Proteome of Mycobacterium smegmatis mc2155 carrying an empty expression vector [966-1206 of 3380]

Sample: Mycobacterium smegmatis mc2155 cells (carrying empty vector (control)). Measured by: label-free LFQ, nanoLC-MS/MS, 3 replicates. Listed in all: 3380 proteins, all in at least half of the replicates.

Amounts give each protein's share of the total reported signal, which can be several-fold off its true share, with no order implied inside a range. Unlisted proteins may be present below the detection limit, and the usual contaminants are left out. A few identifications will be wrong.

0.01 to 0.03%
adhB (Zinc-containing alcohol dehydrogenase NAD dependent adhB) [I7G927]; alc (Probable allantoicase) [I7FL39]; argB (Acetylglutamate kinase) [A0QYT0]; cinA (CinA-like protein) [A0QY28]; ctaE (Cytochrome c oxidase subunit 3) [I7G4Q8]; cwsA (Cell wall synthesis protein CwsA) [A0QNF5]; cyp123 (Cytochrome P450) [I7GFM5]; dapE (Succinyl-diaminopimelate desuccinylase) [A0R2G4]; derI2 (D-erythrulose-4-phosphate isomerase 2) [A0R757]; dxr (1-deoxy-D-xylulose 5-phosphate reductoisomerase) [A0QVH7]; eccB1 (ESX-1 secretion system ATPase EccB1) [A0QNJ0]; eccE1 (ESX-1 secretion system protein EccE1) [A0QNL0]; echA9 (Enoyl-CoA hydratase EchA9) [I7GDU3]; embB (Integral membrane indolylacetylinositol arabinosyltransferase EmbB) [I7GAQ2]; embC (Integral membrane indolylacetylinositol arabinosyltransferase EmbC) [I7FMU5]; ephD (Short-chain dehydrogenase/reductase SDR) [I7G4S9]; est (Lipase LipE) [I7FV56]; fabG2 (3-oxoacyl-acyl-carrier protein reductase fabG2) [I7G7I4]; fbiB (Bifunctional F420 biosynthesis protein FbiB) [A0QTG1]; fmt (Methionyl-tRNA formyltransferase) [A0QWU2]; folE (GTP cyclohydrolase 1) [I7FU46]; ftsK (Cell division FtsK/SpoIIIE) [I7G0H9]; glpD2 (Glycerol-3-phosphate dehydrogenase) [I7FH56]; gpsA (Glycerol-3-phosphate dehydrogenase) [I7G6F2]; gtf2 (Gtf2) [Q2YHH7]; hemB (Delta-aminolevulinic acid dehydratase) [I7F771]; hemC (Porphobilinogen deaminase) [I7FEY1].
hisE (Phosphoribosyl-ATP pyrophosphatase) [A0QZX2]; holB (DNA polymerase III subunit delta) [I7FU85]; hrcA (Heat-inducible transcription repressor HrcA) [A0R0T9]; iniA (Isoniazid inducible gene protein IniA) [I7FE16]; ispH (4-hydroxy-3-methylbut-2-enyl diphosphate reductase) [A0R2T2]; lexA (LexA repressor) [A0QVY5]; lipA (Lipoyl synthase) [A0R075]; lipB (Octanoyltransferase) [A0R074]; lipT (Carboxylic ester hydrolase) [I7GAN5]; ltaE (L-threonine aldolase, low-specificity) [A0R0N9]; malQ (4-alpha-glucanotransferase) [A0QYI8]; mazG (Nucleoside triphosphate pyrophosphohydrolase) [A0R3C4]; mmpL5 (Transmembrane transport protein MmpL1) [I7G2P4]; moeA1 (Molybdopterin biosynthesis protein MoeA1) [I7GE74]; MSMEG_0129 (Cyclase/dehydrase family protein) [A0QNQ7]; MSMEG_0251 (NYN domain-containing protein) [A0QP28]; MSMEG_0614 (Putative S-adenosyl-L-methionine-dependent methyltransferase MSMEG_0614/MSMEI_0598) [A0QQ37]; MSMEG_0672 (GAF domain-containing protein) [A0QQ93]; MSMEG_0814 (Membrane protein) [A0QQN1]; MSMEG_0915 (Polyphosphate kinase 2 superfamily protein) [A0QQY0]; MSMEG_1053 (Pyrrolo-quinoline quinone repeat domain-containing protein) [A0QRB3]; MSMEG_1245 (Phosphoadenosine phosphosulfate reductase) [A0QRU8]; MSMEG_1773 (Iron-containing redox enzyme family protein) [A0QTA7]; MSMEG_2357 (Cysteine desulfurase) [A0QUW2]; MSMEG_2900 (2-hydroxy-6-oxo-6-phenylhexa-2,4-dienoate hydrolase) [A0QWD3]; MSMEG_3079 (Nucleotide-binding protein MSMEG_3079/MSMEI_3001) [A0QWV7]; MSMEG_3095 (D-ribose-binding periplasmic protein) [A0QWX3].
MSMEG_3237 (ATP-binding protein) [A0QXB2]; MSMEG_3457 (DoxD family protein/pyridine nucleotide-disulfide oxidoreductase) [A0QXX3]; MSMEG_3605 (Sorbitol dehydrogenase) [A0QYC0]; MSMEG_3856 (Transcriptional regulator, CadC) [A0QZ09]; MSMEG_3950 (Universal stress protein MSMEG_3950/MSMEI_3859) [A0QZA1]; MSMEG_4647 (Carbohydrate kinase, PfkB, putative) [A0R172]; MSMEG_4687 (Cytosine deaminase) [A0R1B0]; MSMEG_5006 (Phosphohistidine phosphatase) [A0R268]; MSMEG_5017 (Lipoprotein) [A0R280]; MSMEG_5150 (Putative pterin-4-alpha-carbinolamine dehydratase) [A0R2K7]; MSMEG_5221 (GCN5-related N-acetyltransferase) [A0R2S9]; MSMEG_5342 (DUF8129 domain-containing protein) [A0R348]; MSMEG_5479 (Type I antifreeze protein) [A0R3H9]; MSMEG_5513 (Serine/threonine-protein kinase PknE) [A0R3L2]; MSMEG_5722 (Uncharacterized protein) [A0R467]; MSMEG_5792 (Peroxynitrite isomerase 2) [A0R4D2]; MSMEG_6280 (Nucleoid-associated protein MSMEG_6280) [A0R5R1]; MSMEG_6772 (Homoserine O-acetyltransferase) [A0R742]; MSMEI_0116 (Transcriptional regulatory protein (Possibly TetR-family)) [I7FCH9]; MSMEI_0433 (Amidohydrolase 3 domain-containing protein) [I7G391]; MSMEI_0489 (6-phospho-beta-glucosidase) [I7F5U6]; MSMEI_0536 (ABC transporter ATP-binding protein) [I7FWK9]; MSMEI_0537 (OsmC-like protein) [I7FDM7]; MSMEI_0564 (Acyl-CoA thioesterase) [I7F623]; MSMEI_0727 (Putative xanthine dehydrogenase) [I7FWX0]; MSMEI_0922 (NAD-dependent epimerase/dehydratase) [I7FXC1]; MSMEI_0949 (ATPases involved in chromosome partitioning) [I7G4I1].
MSMEI_0952 (Aminotransferase class V) [I7FXD8]; MSMEI_1294 (Putative exported protein) [I7F847]; MSMEI_1612 (Methyltransferase type 11) [I7G642]; MSMEI_1665 (ABC transporter (ATP-binding protein)) [I7FYM8]; MSMEI_1699 (Short-chain dehydrogenase/reductase SDR) [I7G4R7]; MSMEI_1795 (Oxidoreductase) [I7FYW5]; MSMEI_1846 (Fatty acid desaturase) [I7FHN1]; MSMEI_1879 (Diacylglycerol kinase catalytic region) [I7G5B6]; MSMEI_1900 (UvrD/REP helicase) [I7FZ56]; MSMEI_1903 (Transmembrane cation transporter) [I7FA13]; MSMEI_2079 (Uroporphyrin-III C-methyltransferase) [I7FAH2]; MSMEI_2300 (4-coumarate CoA ligase) [I7FB52]; MSMEI_2349 (Putative conserved membrane protein) [I7FZY4]; MSMEI_2360 (OsmC family protein) [I7FJ78]; MSMEI_2407 (L-carnitine dehydratase/bile acid-inducible protein F) [I7FBJ5]; MSMEI_2469 (D-isomer specific 2-hydroxyacid dehydrogenase NAD-binding protein) [I7G083]; MSMEI_2476 (Short-chain dehydrogenase/reductase SDR) [I7G8P9]; MSMEI_2567 (Phosphoesterase, RecJ-like protein) [I7FBX8]; MSMEI_2625 (N-acetylglutamate synthase) [I7FK15]; MSMEI_2661 (Amino acid ABC transporter, ATP-binding protein) [I7G996]; MSMEI_2678 (Conserved hypothetical alanine and leucine rich protein) [I7G7B0]; MSMEI_2704 (Conserved alanine valine and glycine rich protein) [I7G0M1]; MSMEI_2858 (Histidine triad (HIT) protein) [I7G0X1]; MSMEI_2867 (NAD-dependent epimerase/dehydratase) [I7G7X0]; MSMEI_2925 (Conserved membrane glycine rich protein) [I7GA87]; MSMEI_2945 (DUF3097 domain-containing protein) [I7GAA3]; MSMEI_3002 (Putative gluconeogenesis factor) [I7G8D5].
MSMEI_3028 (O-ureido-D-serine cyclo-ligase) [I7G1A1]; MSMEI_3093 (Pseudouridine synthase) [I7G1D4]; MSMEI_3196 (ABC transporter solute-binding protein) [I7GAV7]; MSMEI_3223 (Universal stress protein UspA) [I7G925]; MSMEI_3343 (D-isomer specific 2-hydroxyacid dehydrogenase NAD-binding protein) [I7G9G7]; MSMEI_3351 (Methyltransferase type 11) [I7GB92]; MSMEI_3384 (Acyl-CoA ligase FadD31) [I7G1Y7]; MSMEI_3408 (Lipolytic enzyme, G-D-S-L) [I7G9S4]; MSMEI_3413 (Putative secreted protein) [I7G9S9]; MSMEI_3543 (Thioesterase superfamily protein) [I7GA35]; MSMEI_3556 (von Willebrand factor, type A) [I7GBT4]; MSMEI_3568 (ABC transporter domain protein) [I7GA58]; MSMEI_3596 (Uncharacterized protein) [I7GBW7]; MSMEI_3602 (SSS sodium solute transporter superfamily) [I7FF15]; MSMEI_3616 (Short-chain dehydrogenase/reductase SDR) [I7GBY4]; MSMEI_3644 (Glutathione peroxidase) [I7G3H5]; MSMEI_3657 (Channel-forming protein) [I7GC18]; MSMEI_3771 (Amidohydrolase 3) [I7GCB4]; MSMEI_3773 (Pyridoxamine 5-phosphate oxidase-related, FMN-binding protein) [I7GAP9]; MSMEI_3790 (Pyridoxamine 5-phosphate oxidase-related FMN-binding protein) [I7FNG8]; MSMEI_3793 (5-3 exonuclease) [I7GAS0]; MSMEI_3814 (Low molecular weight antigen CFP2 (Low molecular weight protein antigen 2) (CFP-2)) [I7G3W0]; MSMEI_3947 (Transcriptional regulator, GntR family) [I7FG79]; MSMEI_4204 (Putative bifunctional ribonuclease H/phosphoglycerate mutase) [I7GBU0]; MSMEI_4207 (HAD-superfamily hydrolase, subfamily IA, variant 1) [I7GD85]; MSMEI_4237 (Beta-lactamase) [I7FPQ1]; MSMEI_4257 (Short-chain dehydrogenase/reductase SDR) [I7FPS4].
MSMEI_4373 (Putative conserved transmembrane protein) [I7G5A6]; MSMEI_4512 (Folylpolyglutamate synthase protein FolC) [I7GCL2]; MSMEI_4588 (Diacylglycerol O-acyltransferase) [I7FI32]; MSMEI_4723 (Transcriptional regulator, TetR family) [I7G658]; MSMEI_4794 (Methylmalonyl CoA epimerase) [I7G6C1]; MSMEI_4871 (Solute-binding protein family 5 domain-containing protein) [I7FIX9]; MSMEI_4902 (Luciferase-like monooxygenase) [I7GDC7]; MSMEI_4974 (ABC transporter related protein) [I7FRL8]; MSMEI_4992 (Aminotransferase) [I7GDJ9]; MSMEI_5023 (Base excision DNA repair protein, HhH-GPD family protein) [I7G6Y7]; MSMEI_5107 (UspA) [I7GDS2]; MSMEI_5198 (PAS domain S-box/diguanylate cyclase (GGDEF) domain-containing protein) [I7G7D8]; MSMEI_5327 (2-hydroxy-3-oxopropionate reductase) [I7FSE2]; MSMEI_5328 (Hydroxypyruvate isomerase) [I7GFD6]; MSMEI_5484 (Toxin) [I7GFK3]; MSMEI_5515 (Peptidyl-prolyl cis-trans isomerase) [I7FKY7]; MSMEI_5540 (Cyclase/dehydrase) [I7FL07]; MSMEI_5584 (Cyclase/dehydrase) [I7GFP2]; MSMEI_5776 (ATP-dependent DNA helicase RecQ) [I7GFW3]; MSMEI_5877 (Acyl-CoA dehydrogenase, type 2, C-terminal domain protein) [I7FLY1]; MSMEI_5882 (Trehalose 6-phosphate phosphatase) [I7FLY6]; MSMEI_5931 (Conserved membrane protein) [I7GG33]; MSMEI_6054 (SIMPL domain-containing protein) [I7FMF7]; MSMEI_6186 (DUF4334 domain-containing protein) [I7FUN3]; MSMEI_6213 (DUF1023 domain-containing protein) [I7GGD6]; MSMEI_6239 (Cof-like hydrolase) [I7FMW3]; MSMEI_6311 (Methyltransferase type 11) [I7GAW9].
MSMEI_6313 (Pyridoxamine 5-phosphate oxidase-related FMN-binding protein) [I7GGH2]; MSMEI_6350 (Putative solute binding protein of ABC transporter system) [I7GFV8]; MSMEI_6368 (Serine/threonine protein phosphatase) [I7GGJ1]; MSMEI_6419 (OsmC-like family protein) [I7FNI1]; MSMEI_6575 (Transcriptional regulator IclR) [I7GG39]; murF (UDP-N-acetylmuramoyl-tripeptide--D-alanyl-D-alanine ligase) [I7FPE5]; nadC (Nicotinate-nucleotide pyrophosphorylase carboxylating) [I7FLH4]; nth (Endonuclease III) [I7GG70]; nucS (Endonuclease NucS) [A0R1Z0]; obg (GTPase Obg) [A0R149]; otsA (Trehalose-6-phosphate synthase) [A0R4M9]; pcnB (Poly(A) polymerase PcnA) [I7GBZ5]; pdxH (Pyridoxine/pyridoxamine 5'-phosphate oxidase) [A0R420]; pdxT (Pyridoxal 5'-phosphate synthase subunit PdxT) [A0QWH0]; pepQ (Cytoplasmic peptidase PepQ) [I7FL25]; pfkA (ATP-dependent 6-phosphofructokinase) [I7G6C4]; pheA (Prephenate dehydratase) [A0R643]; pks5 (Mycocerosic acid synthase-like polyketide synthase) [A0R1E8]; ponA1 (Penicillin-binding protein 1A) [A0R7G2]; ppp (Serine/threonine phosphatase PPP) [I7FCA8]; ptsI (Phosphoenolpyruvate-protein phosphotransferase) [A0QNL6]; purF (Amidophosphoribosyltransferase) [I7GEV3]; pyrB (Aspartate carbamoyltransferase catalytic subunit) [A0QWS1]; regX3 (Sensory transduction protein RegX3) [Q9F868]; rnc (Ribonuclease 3) [A0QV20]; rv1174c (Rv1174c) [Q2YHI6]; selD (Selenide, water dikinase) [A0QTI1].
sir2 (NAD-dependent protein deacylase Sir2) [A0R2N3]; smc (Chromosome partition protein Smc) [I7FBB2]; tesB-1 (Acyl-CoA thioesterase II TesB1) [I7FDM1]; tesB2 (Acyl-CoA thioesterase II tesB2) [I7FKQ9]; thpA (D-threitol-binding protein) [A0QYB5]; tmk (dTMP kinase) [I7G560]; uppS (Decaprenyl diphosphate synthase) [A0R0S4]; ureC (Urease subunit alpha) [A0QYE0].

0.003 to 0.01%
argH (Argininosuccinate lyase) [A0QYS5]; cheR (CheR methyltransferase, SAM binding domain protein) [A0R3Q0]; choD (Cholesterol oxidase ChoD) [I7FGQ8]; cobA (Cob(I)alamin adenosyltransferase) [I7G0D8]; menD (2-succinyl-5-enolpyruvyl-6-hydroxy-3-cyclohexene-1-carboxylate synthase) [A0QRG5]; moaE2 (Molybdopterin biosynthesis protein MoeA2) [I7FX50]; MSMEG_0020 (Periplasmic binding protein) [A0QNF2]; MSMEG_1637 (Histidine kinase) [A0QSX6]; MSMEG_2037 (Luciferase-like domain-containing protein) [A0QU11]; MSMEG_2786 (Hydrolase, alpha/beta fold family protein) [A0QW29]; MSMEG_3595 (Uncharacterized protein) [A0QYB0]; MSMEG_4191 (Phosphatidylinositol kinase) [A0QZY2]; MSMEG_4214 (Glutamine amidotransferase) [A0R003]; MSMEG_5088 (Tetratricopeptide repeat family protein) [A0R2F0]; MSMEG_6289 (Trypsin) [A0R5R9]; MSMEG_6402 (Decaprenylphosphoryl-5-phosphoribose phosphatase) [A0R627]; MSMEI_0263 (Aminoglycoside phosphotransferase) [I7G2S8].
MSMEI_0701 (Aldose 1-epimerase) [I7G284]; MSMEI_0766 (Aminotransferase class III) [I7G2D5]; MSMEI_1152 (Histidine ammonia-lyase) [I7G4Z3]; MSMEI_1209 (Uncharacterized protein) [I7F7X8]; MSMEI_1694 (Gamma-glutamylcyclotransferase) [I7G4R1]; MSMEI_1748 (Luciferase-like protein) [I7F9G5]; MSMEI_1992 (Flavin-binding monooxygenase) [I7FI54]; MSMEI_2172 (TetR family transcriptional regulator) [I7FZL5]; MSMEI_2299 (Methionine synthase, vitamin-B12 independent) [I7G800]; MSMEI_2389 (HAD-superfamily hydrolase, subfamily IIA) [I7G033]; MSMEI_2886 (Protein translocase subunit yajC) [I7FCY6]; MSMEI_2982 (Lipoprotein) [I7G8B6]; MSMEI_3518 (Putative D-ribose ABC transporter ATP-binding protein) [I7GA15]; MSMEI_3552 (Integral membrane transporter with CBS domains) [I7FEX1]; MSMEI_4260 (UspA) [I7GBZ6]; MSMEI_4563 (DUF1542 domain-containing protein) [I7FI10]; MSMEI_5086 (DUF6542 domain-containing protein) [I7FJM2].
MSMEI_5281 (Short-chain dehydrogenase/reductase SDR) [I7FSA0]; MSMEI_5442 (Thiamine pyrophosphate enzyme-like TPP binding protein) [I7FSS5]; MSMEI_6019 (Fido domain-containing protein) [I7GFH4]; mtf2 (Fatty-acid O-methyltransferase) [Q9RMN9]; mycP1 (Mycosin-1) [A0QNL1]; nudC (NADH pyrophosphatase NudC) [I7G5D5]; pdtaS (Sensor histidine kinase PdtaS) [A0QTP6]; ptbB (Phosphotyrosine protein phosphatase PtpB) [I7G2G8]; rmt2 (Rmt2) [Q2YHI2]; trkA (Trk system potassium uptake protein TrkA) [I7G9E8].